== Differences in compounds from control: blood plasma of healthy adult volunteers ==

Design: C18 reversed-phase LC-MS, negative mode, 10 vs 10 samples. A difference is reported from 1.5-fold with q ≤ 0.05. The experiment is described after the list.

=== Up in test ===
molecule,fold,same_direction_in
Taurocholic acid,3.6x,9/10
3-Hydroxyoctanoic acid,3.3x,10/10
Taurochenodeoxycholic acid,2.7x,10/10
3-Hydroxydecanoic acid,2.3x,10/10
"9,10-DiHOME",2.1x,10/10
Mandelic acid,1.9x,9/10
13-HODE,1.7x,10/10

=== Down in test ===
compound,fold,same_direction_in
Deoxycholic acid,46x,10/10
Chenodeoxycholic acid,14x,10/10
Cholic acid,5.6x,10/10
Eicosanedioic acid,2.3x,10/10
"11Z,14Z-Eicosadienoic acid",1.5x,9/10

The two groups: day 9 (after antibiotics and bowel purge) vs baseline, on omnivore diet. Healthy adults ate a controlled omnivore diet in a research unit. They took oral vancomycin and neomycin on days 6–8 and a polyethylene glycol bowel purge on day 7 to deplete the gut microbiota. Plasma on day 9 is compared with plasma at baseline. Gut bacteria normally deconjugate bile acids and convert primary bile acids into secondary ones such as deoxycholic acid.

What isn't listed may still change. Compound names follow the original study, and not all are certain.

Deoxycholic acid drops by far the most, together with unconjugated chenodeoxycholic and cholic acids. Taurine-conjugated primary bile acids rise. Both changes fit a loss of bacterial bile acid deconjugation and 7α-dehydroxylation.